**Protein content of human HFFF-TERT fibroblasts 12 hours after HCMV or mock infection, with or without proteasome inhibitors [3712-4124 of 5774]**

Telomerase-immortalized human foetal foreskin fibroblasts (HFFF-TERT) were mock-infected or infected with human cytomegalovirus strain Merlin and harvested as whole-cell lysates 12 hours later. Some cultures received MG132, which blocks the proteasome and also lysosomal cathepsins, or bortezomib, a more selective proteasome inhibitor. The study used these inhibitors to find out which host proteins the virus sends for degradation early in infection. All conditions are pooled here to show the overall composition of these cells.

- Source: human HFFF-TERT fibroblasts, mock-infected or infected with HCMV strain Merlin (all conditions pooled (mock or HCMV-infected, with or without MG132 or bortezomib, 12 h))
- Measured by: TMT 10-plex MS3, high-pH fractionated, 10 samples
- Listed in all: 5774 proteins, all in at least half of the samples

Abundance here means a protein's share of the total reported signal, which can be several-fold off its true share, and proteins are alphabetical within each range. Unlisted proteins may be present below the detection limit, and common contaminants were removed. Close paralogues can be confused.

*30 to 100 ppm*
- A8MVJ9, Putative histone PARylation factor 1-like
- AARSD1, Alanyl-tRNA editing protein Aarsd1
- AASS, Alpha-aminoadipic semialdehyde synthase, mitochondrial
- ABCD1, ATP-binding cassette sub-family D member 1
- ABRACL, Costars family protein ABRACL
- ACP1, Low molecular weight phosphotyrosine protein phosphatase
- ACTR6, Actin-related protein 6
- AEBP1, Adipocyte enhancer-binding protein 1
- AKAP11, A-kinase anchor protein 11
- AKT1, RAC-alpha serine/threonine-protein kinase
- ALDOC, Fructose-bisphosphate aldolase C
- ALG9, Alpha-1,2-mannosyltransferase ALG9
- ANGPTL2, Angiopoietin-related protein 2
- ANKRD28, Serine/threonine-protein phosphatase 6 regulatory ankyrin repeat subunit A
- ANKRD54, Ankyrin repeat domain-containing protein 54
- ANKS1A, Ankyrin repeat and SAM domain-containing protein 1A
- ANLN, Anillin
- ANO6, Anoctamin-6
- ARF5, ADP-ribosylation factor 5
- ARGLU1, Arginine and glutamate-rich protein 1
- ARHGAP10, Rho GTPase-activating protein 10
- ARHGAP21, Rho GTPase-activating protein 21
- ARNT, Aryl hydrocarbon receptor nuclear translocator
- ATAD1, Outer mitochondrial transmembrane helix translocase
- ATF7IP, Activating transcription factor 7-interacting protein 1
- ATP6V1B1, V-type proton ATPase subunit B, kidney isoform
- BAG4, BAG family molecular chaperone regulator 4
- BAG6, Large proline-rich protein BAG6
- BAIAP2, BAR/IMD domain-containing adapter protein 2
- BCAS3, BCAS3 microtubule associated cell migration factor
- BCAT2, Branched-chain-amino-acid aminotransferase, mitochondrial
- BCKDHA, 2-oxoisovalerate dehydrogenase subunit alpha, mitochondrial
- BCKDHB, 2-oxoisovalerate dehydrogenase subunit beta, mitochondrial
- BCR, Breakpoint cluster region protein
- BDH2, Dehydrogenase/reductase SDR family member 6
- BID, BH3-interacting domain death agonist
- BLTP3B, Bridge-like lipid transfer protein family member 3B
- BNIP1, Vesicle transport protein SEC20
- BRAP, BRCA1-associated protein
- BRD7, Bromodomain-containing protein 7
- BRD9, Bromodomain-containing protein 9
- C12orf57, Protein C10
- C14orf119, Uncharacterized protein C14orf119
- C2orf76, UPF0538 protein C2orf76
- CAMK2B, Calcium/calmodulin-dependent protein kinase type II subunit beta
- CAMK4, Calcium/calmodulin-dependent protein kinase type IV
- CAND2, Cullin-associated NEDD8-dissociated protein 2
- CANT1, Soluble calcium-activated nucleotidase 1
- CBLB, E3 ubiquitin-protein ligase CBL-B
- CBX8, Chromobox protein homolog 8
- CCDC174, Coiled-coil domain-containing protein 174
- CCDC93, Coiled-coil domain-containing protein 93
- CCS, Copper chaperone for superoxide dismutase
- CD248, Endosialin
- CDC16, Cell division cycle protein 16 homolog
- CDC40, Pre-mRNA-processing factor 17
- CDK5RAP2, CDK5 regulatory subunit-associated protein 2
- CDK8, Cyclin-dependent kinase 8
- CDKN2C, Cyclin-dependent kinase 4 inhibitor C
- CENPB, Major centromere autoantigen B
- CHCHD3, MICOS complex subunit MIC19
- CHD9, Chromodomain-helicase-DNA-binding protein 9
- CHEK2, Serine/threonine-protein kinase Chk2
- CHMP3, Charged multivesicular body protein 3
- CHMP7, Charged multivesicular body protein 7
- CHTF18, Chromosome transmission fidelity protein 18 homolog
- CLEC16A, Protein CLEC16A
- CLPTM1L, Lipid scramblase CLPTM1L
- CNOT7, CCR4-NOT transcription complex subunit 7
- COA4, Cytochrome c oxidase assembly factor 4 homolog, mitochondrial
- COIL, Coilin
- COLEC12, Collectin-12
- COMMD1, COMM domain-containing protein 1
- COMMD8, COMM domain-containing protein 8
- COPRS, Coordinator of PRMT5 and differentiation stimulator
- COX4I1, Cytochrome c oxidase subunit 4 isoform 1, mitochondrial
- COX6B1, Cytochrome c oxidase subunit 6B1
- CRIM1, Cysteine-rich motor neuron 1 protein
- CROT, Peroxisomal carnitine O-octanoyltransferase
- CTH, Cystathionine gamma-lyase
- CTU2, Cytoplasmic tRNA 2-thiolation protein 2
- CUSTOS, Protein CUSTOS
- DCBLD1, Discoidin, CUB and LCCL domain-containing protein 1
- DCTPP1, dCTP pyrophosphatase 1
- DCUN1D3, DCN1-like protein 3
- DDX10, Probable ATP-dependent RNA helicase DDX10
- DDX19A, ATP-dependent RNA helicase DDX19A
- DECR2, Peroxisomal 2,4-dienoyl-CoA reductase [(3E)-enoyl-CoA-producing]
- DGKH, Diacylglycerol kinase eta
- DGLUCY, D-glutamate cyclase, mitochondrial
- DHFR2, Dihydrofolate reductase 2, mitochondrial
- DIABLO, Diablo IAP-binding mitochondrial protein
- DOHH, Deoxyhypusine hydroxylase
- DPY30, Protein dpy-30 homolog
- DPYSL5, Dihydropyrimidinase-related protein 5
- DSN1, Kinetochore-associated protein DSN1 homolog
- DTNBP1, Dysbindin
- DVL2, Segment polarity protein dishevelled homolog DVL-2
- DYRK3, Dual specificity tyrosine-phosphorylation-regulated kinase 3
- EAPP, E2F-associated phosphoprotein
- EBNA1BP2, Probable rRNA-processing protein EBP2
- EDEM3, ER degradation-enhancing alpha-mannosidase-like protein 3
- EDRF1, Erythroid differentiation-related factor 1
- EMC10, ER membrane protein complex subunit 10
- ENG, Endoglin
- EPSTI1, Epithelial-stromal interaction protein 1
- ERBB2, Receptor tyrosine-protein kinase erbB-2
- EXOSC3, Exosome complex component RRP40
- EXOSC7, Exosome complex component RRP42
- FABP5, Fatty acid-binding protein 5
- FADD, FAS-associated death domain protein
- FAF2, FAS-associated factor 2
- FAM91A1, Protein FAM91A1
- FAM98B, Protein FAM98B
- FBXO22, F-box only protein 22
- FBXO30, F-box only protein 30
- FCGRT, IgG receptor FcRn large subunit p51
- FHL3, Four and a half LIM domains protein 3
- FIS1, Mitochondrial fission 1 protein
- FLCN, Folliculin
- FOXO3, Forkhead box protein O3
- FRMD4A, FERM domain-containing protein 4A
- FRMD8, FERM domain-containing protein 8
- FUT11, GDP-fucose protein O-fucosyltransferase 4
- GAMT, Guanidinoacetate N-methyltransferase
- GATB, Glutamyl-tRNA(Gln) amidotransferase subunit B, mitochondrial
- GCFC2, Intron Large complex component GCFC2
- GDAP2, Ganglioside-induced differentiation-associated protein 2
- GEM, GTP-binding protein GEM
- GHDC, GH3 domain-containing protein
- GIT1, ARF GTPase-activating protein GIT1
- GLA, Alpha-galactosidase A
- GLRX2, Glutaredoxin-2, mitochondrial
- GMDS, GDP-mannose 4,6 dehydratase
- GNA11, Guanine nucleotide-binding protein subunit alpha-11
- GOSR2, Golgi SNAP receptor complex member 2
- GPD1L, Glycerol-3-phosphate dehydrogenase 1-like protein
- GPR108, Protein GPR108
- GRHPR, Glyoxylate reductase/hydroxypyruvate reductase
- GTF2E2, Transcription initiation factor IIE subunit beta
- GTF2H3, General transcription factor IIH subunit 3
- HAT1, Histone acetyltransferase type B catalytic subunit
- HEATR6, HEAT repeat-containing protein 6
- HERC2, E3 ubiquitin-protein ligase HERC2
- HERC5, E3 ISG15--protein ligase HERC5
- HIF1A, Hypoxia-inducible factor 1-alpha
- HINT2, Adenosine 5'-monophosphoramidase HINT2
- HLA-B, HLA class I histocompatibility antigen, B alpha chain
- HLTF, Helicase-like transcription factor
- HMGA2, High mobility group protein HMGI-C
- HOOK2, Protein Hook homolog 2
- HPS5, BLOC-2 complex member HPS5
- HPS6, BLOC-2 complex member HPS6
- HS2ST1, Heparan sulfate 2-O-sulfotransferase 1
- HUS1, Checkpoint protein HUS1
- ICAM1, Intercellular adhesion molecule 1
- IFI35, Interferon-induced 35 kDa protein
- IFI44, Interferon-induced protein 44
- IFRD1, Interferon-related developmental regulator 1
- IFT122, Intraflagellar transport protein 122 homolog
- IFT27, Intraflagellar transport protein 27 homolog
- IFT88, Intraflagellar transport protein 88 homolog
- IP6K1, Inositol hexakisphosphate kinase 1
- IPO11, Importin-11
- IRF2, Interferon regulatory factor 2
- IRGQ, Immunity-related GTPase family Q protein
- IRS1, Insulin receptor substrate 1
- ISCA2, Iron-sulfur cluster assembly 2 homolog, mitochondrial
- JMJD6, Bifunctional arginine demethylase and lysyl-hydroxylase JMJD6
- JPH2, Junctophilin-2
- JPT2, Jupiter microtubule associated homolog 2
- JUND, Transcription factor JunD
- KAT5, Histone acetyltransferase KAT5
- KBTBD2, Kelch repeat and BTB domain-containing protein 2
- KCTD13, BTB/POZ domain-containing adapter for CUL3-mediated RhoA degradation protein 1
- KCTD21, BTB/POZ domain-containing protein KCTD21
- KCTD3, BTB/POZ domain-containing protein KCTD3
- KDM5A, Lysine-specific demethylase 5A
- KDM5D, Lysine-specific demethylase 5D
- KHNYN, Protein KHNYN
- KIAA1217, Sickle tail protein homolog
- LAMA2, Laminin subunit alpha-2
- LBR, Delta(14)-sterol reductase LBR
- LIG1, DNA ligase 1
- LIMCH1, LIM and calponin homology domains-containing protein 1
- LMCD1, LIM and cysteine-rich domains protein 1
- LOX, Protein-lysine 6-oxidase
- LPCAT3, Lysophospholipid acyltransferase 5
- LRCH2, Leucine-rich repeat and calponin homology domain-containing protein 2
- LRRC41, Leucine-rich repeat-containing protein 41
- LRRC8A, Volume-regulated anion channel subunit LRRC8A
- LSM6, U6 snRNA-associated Sm-like protein LSm6
- LSM8, U6 snRNA-associated Sm-like protein LSm8
- LUC7L2, Putative RNA-binding protein Luc7-like 2
- LY75, Lymphocyte antigen 75
- MAIP1, m-AAA protease-interacting protein 1, mitochondrial
- MAN1B1, Endoplasmic reticulum mannosyl-oligosaccharide 1,2-alpha-mannosidase
- MAPK10, Mitogen-activated protein kinase 10
- MAPK9, Mitogen-activated protein kinase 9
- MAU2, MAU2 chromatid cohesion factor homolog
- MBD1, Methyl-CpG-binding domain protein 1
- MCAT, Malonyl-CoA-acyl carrier protein transacylase, mitochondrial
- MGMT, Methylated-DNA--protein-cysteine methyltransferase
- MIB1, E3 ubiquitin-protein ligase MIB1
- MICAL2, [F-actin]-monooxygenase MICAL2
- MINPP1, Multiple inositol polyphosphate phosphatase 1
- MKRN2, E3 ubiquitin-protein ligase makorin-2
- MLX, Max-like protein X
- MMADHC, Cobalamin trafficking protein CblD
- MMP2, 72 kDa type IV collagenase
- MPDZ, Multiple PDZ domain protein
- MROH1, Maestro heat-like repeat-containing protein family member 1
- MRPL1, Large ribosomal subunit protein uL1m
- MRPL19, Large ribosomal subunit protein bL19m
- MRPL52, Large ribosomal subunit protein mL52
- MRPS23, Small ribosomal subunit protein mS23
- MRRF, Ribosome-recycling factor, mitochondrial
- MRTFB, Myocardin-related transcription factor B
- MT-CO2, Cytochrome c oxidase subunit 2
- MTERF3, Transcription termination factor 3, mitochondrial
- MTIF3, Translation initiation factor IF-3, mitochondrial
- MTMR1, Phosphatidylinositol-3-phosphate phosphatase MTMR1
- MTMR6, Phosphatidylinositol-3,5-bisphosphate 3-phosphatase MTMR6
- MTRR, Methionine synthase reductase
- MTX2, Metaxin-2
- MYCBP, c-Myc-binding protein
- MYEF2, Myelin expression factor 2
- NAV3, Neuron navigator 3
- NCBP3, Nuclear cap-binding protein subunit 3
- NDUFAB1, Acyl carrier protein, mitochondrial
- NDUFAF7, Protein arginine methyltransferase NDUFAF7, mitochondrial
- NDUFB3, NADH dehydrogenase [ubiquinone] 1 beta subcomplex subunit 3
- NDUFS8, NADH dehydrogenase [ubiquinone] iron-sulfur protein 8, mitochondrial
- NEC2, Nuclear egress protein 2 from Human cytomegalovirus
- NEDD4L, E3 ubiquitin-protein ligase NEDD4-like
- NEFH, Neurofilament heavy polypeptide
- NELFCD, Negative elongation factor C/D
- NFE2L2, Nuclear factor erythroid 2-related factor 2
- NID1, Nidogen-1
- NKAP, NF-kappa-B-activating protein
- NOL6, Nucleolar protein 6
- NOP14, Nucleolar protein 14
- NPM3, Nucleoplasmin-3
- NR3C1, Glucocorticoid receptor
- NUDCD2, NudC domain-containing protein 2
- NUDCD3, NudC domain-containing protein 3
- NUMBL, Numb-like protein
- NUP50, Nuclear pore complex protein Nup50
- NVL, Nuclear valosin-containing protein-like
- NYNRIN, Protein NYNRIN
- OCIAD1, OCIA domain-containing protein 1
- OSBPL6, Oxysterol-binding protein-related protein 6
- OTUD5, OTU domain-containing protein 5
- P4HTM, Transmembrane prolyl 4-hydroxylase
- PAFAH1B3, Platelet-activating factor acetylhydrolase IB subunit alpha1
- PARP12, Protein mono-ADP-ribosyltransferase PARP12
- PCDH18, Protocadherin-18
- PCIF1, mRNA (2'-O-methyladenosine-N(6)-)-methyltransferase
- PDE12, 2',5'-phosphodiesterase 12
- PDP1, [Pyruvate dehydrogenase [acetyl-transferring]]-phosphatase 1, mitochondrial
- PEX19, Peroxisomal biogenesis factor 19
- PIBF1, Progesterone-induced-blocking factor 1
- PIKFYVE, 1-phosphatidylinositol 3-phosphate 5-kinase
- PLAT, Tissue-type plasminogen activator
- PLD2, Phospholipase D2
- PLEKHG3, Pleckstrin homology domain-containing family G member 3
- PMF1, Polyamine-modulated factor 1
- PMM1, Phosphomannomutase 1
- PMS2, Mismatch repair endonuclease PMS2
- PNKD, Probable thioesterase PNKD
- PNO1, RNA-binding protein PNO1
- POLDIP2, Polymerase delta-interacting protein 2
- POLK, DNA polymerase kappa
- POLR2J, DNA-directed RNA polymerase II subunit RPB11-a
- PPAN, Suppressor of SWI4 1 homolog
- PPP1CC, Serine/threonine-protein phosphatase PP1-gamma catalytic subunit
- PPP3CC, Serine/threonine-protein phosphatase 2B catalytic subunit gamma isoform
- PREB, Guanine nucleotide-exchange factor SEC12
- PREX1, Phosphatidylinositol 3,4,5-trisphosphate-dependent Rac exchanger 1 protein
- PRIM1, DNA primase small subunit
- PRPF38A, Pre-mRNA-splicing factor 38A
- PRPS1, Ribose-phosphate pyrophosphokinase 1
- PSMB8, Proteasome subunit beta type-8
- PTK2B, Protein-tyrosine kinase 2-beta
- PTMA, Prothymosin alpha
- PTPN9, Tyrosine-protein phosphatase non-receptor type 9
- PTPRG, Receptor-type tyrosine-protein phosphatase gamma
- PTRHD1, Putative peptidyl-tRNA hydrolase PTRHD1
- PUM2, Pumilio homolog 2
- PWP2, Periodic tryptophan protein 2 homolog
- PYM1, Partner of Y14 and mago
- QRICH1, Transcriptional regulator QRICH1
- R3HDM1, R3H domain-containing protein 1
- RAB9A, Ras-related protein Rab-9A
- RAD23A, UV excision repair protein RAD23 homolog A
- RANBP6, Ran-binding protein 6
- RAPGEF6, Rap guanine nucleotide exchange factor 6
- RBFOX2, RNA binding protein fox-1 homolog 2
- RBM10, RNA-binding protein 10
- RBM45, RNA-binding protein 45
- RBMS2, RNA-binding motif, single-stranded-interacting protein 2
- RFC2, Replication factor C subunit 2
- RFX1, MHC class II regulatory factor RFX1
- RILPL1, RILP-like protein 1
- RLF, Zinc finger protein Rlf
- RMDN3, Regulator of microtubule dynamics protein 3
- RNASEH2C, Ribonuclease H2 subunit C
- RNF149, E3 ubiquitin-protein ligase RNF149
- RNF216, E3 ubiquitin-protein ligase RNF216
- RPF1, Ribosome production factor 1
- RPL37A, Large ribosomal subunit protein eL43
- RPL7L1, Ribosomal protein uL30-like
- RPS6KC1, Ribosomal protein S6 kinase delta-1
- RSL24D1, Probable ribosome biogenesis protein RLP24
- RSPRY1, RING finger and SPRY domain-containing protein 1
- RUSF1, RUS family member 1
- RWDD1, RWD domain-containing protein 1
- SAP130, Histone deacetylase complex subunit SAP130
- SAV1, Protein salvador homolog 1
- SBF2, Myotubularin-related protein 13
- SCAI, Protein SCAI
- SCRIB, Protein scribble homolog
- SEC11A, Signal peptidase complex catalytic subunit SEC11A
- SEC23B, Protein transport protein Sec23B
- SENP6, Sentrin-specific protease 6
- SERPINB9, Serpin B9
- SERPING1, Plasma protease C1 inhibitor
- SETX, Probable helicase senataxin
- SHMT1, Serine hydroxymethyltransferase, cytosolic
- SHTN1, Shootin-1
- SIRT6, NAD-dependent protein deacylase sirtuin-6
- SIX5, Homeobox protein SIX5
- SLC27A1, Long-chain fatty acid transport protein 1
- SLTM, SAFB-like transcription modulator
- SLX9, Ribosome biogenesis protein SLX9 homolog
- SMARCAD1, SWI/SNF-related matrix-associated actin-dependent regulator of chromatin subfamily A containing DEAD/H box 1
- SMG6, Telomerase-binding protein EST1A
- SMPD4, Sphingomyelin phosphodiesterase 4
- SMYD5, Protein-lysine N-trimethyltransferase SMYD5
- SNRNP70, U1 small nuclear ribonucleoprotein 70 kDa
- SNRPE, Small nuclear ribonucleoprotein E
- SNX14, Sorting nexin-14
- SPCS3, Signal peptidase complex subunit 3
- SPRYD4, SPRY domain-containing protein 4
- SSR3, Translocon-associated protein subunit gamma
- STK25, Serine/threonine-protein kinase 25
- STMN2, Stathmin-2
- STRN3, Striatin-3
- STYX, Serine/threonine/tyrosine-interacting protein
- TAB2, TGF-beta-activated kinase 1 and MAP3K7-binding protein 2
- TAF13, Transcription initiation factor TFIID subunit 13
- TAF9, Transcription initiation factor TFIID subunit 9
- TBC1D10B, TBC1 domain family member 10B
- TBRG4, FAST kinase domain-containing protein 4
- TFB2M, Dimethyladenosine transferase 2, mitochondrial
- TFPI, Tissue factor pathway inhibitor
- TFPI2, Tissue factor pathway inhibitor 2
- TGIF1, Homeobox protein TGIF1
- TLK2, Serine/threonine-protein kinase tousled-like 2
- TMA16, Translation machinery-associated protein 16
- TMEM131, Transmembrane protein 131
- TMEM230, Transmembrane protein 230
- TMX1, Thioredoxin-related transmembrane protein 1
- TNRC6A, Trinucleotide repeat-containing gene 6A protein
- TP53BP2, Apoptosis-stimulating of p53 protein 2
- TPCN1, Two pore channel protein 1
- TPST2, Protein-tyrosine sulfotransferase 2
- TRADD, Tumor necrosis factor receptor type 1-associated DEATH domain protein
- TRAPPC13, Trafficking protein particle complex subunit 13
- TRIP6, Thyroid receptor-interacting protein 6
- TRMT6, tRNA (adenine(58)-N(1))-methyltransferase non-catalytic subunit TRM6
- TRUB1, Pseudouridylate synthase TRUB1
- TSC22D3, TSC22 domain family protein 3
- TTC13, Tetratricopeptide repeat protein 13
- TTC39B, Tetratricopeptide repeat protein 39B
- TTC39C, Tetratricopeptide repeat protein 39C
- TXNDC15, Thioredoxin domain-containing protein 15
- TXNDC9, Thioredoxin domain-containing protein 9
- UBE2J2, Ubiquitin-conjugating enzyme E2 J2
- UBR3, E3 ubiquitin-protein ligase UBR3
- UFM1, Ubiquitin-fold modifier 1
- UGGT2, UDP-glucose:glycoprotein glucosyltransferase 2
- UL148, Membrane protein UL148 from Human cytomegalovirus
- UL17, Protein UL17 from Human cytomegalovirus
- UQCC2, Ubiquinol-cytochrome c reductase complex assembly factor 2
- US27, Envelope glycoprotein US27 from Human cytomegalovirus
- USP16, Ubiquitin carboxyl-terminal hydrolase 16
- USP4, Ubiquitin carboxyl-terminal hydrolase 4
- USP40, Ubiquitin carboxyl-terminal hydrolase 40
- USP48, Ubiquitin carboxyl-terminal hydrolase 48
- UTP15, U3 small nucleolar RNA-associated protein 15 homolog
- VAPB, Vesicle-associated membrane protein-associated protein B/C
- VAV2, Guanine nucleotide exchange factor VAV2
- VPS29, Vacuolar protein sorting-associated protein 29
- VPS72, Vacuolar protein sorting-associated protein 72 homolog
- WDR33, pre-mRNA 3' end processing protein WDR33
- WDR55, WD repeat-containing protein 55
- WDR70, WD repeat-containing protein 70
- WLS, Protein wntless homolog
- YAP1, Transcriptional coactivator YAP1
- ZBTB41, Zinc finger and BTB domain-containing protein 41
- ZC3H18, Zinc finger CCCH domain-containing protein 18
- ZC3HAV1L, Zinc finger CCCH-type antiviral protein 1-like
- ZFAND1, AN1-type zinc finger protein 1
- ZFYVE21, Zinc finger FYVE domain-containing protein 21
- ZHX3, Zinc fingers and homeoboxes protein 3
- ZMYM2, Zinc finger MYM-type protein 2
- ZMYM4, Zinc finger MYM-type protein 4
- ZNF148, Zinc finger protein 148
- ZNF532, Zinc finger protein 532
- ZNF579, Zinc finger protein 579
- ZNF687, Zinc finger protein 687
- ZNG1C, Zinc-regulated GTPase metalloprotein activator 1C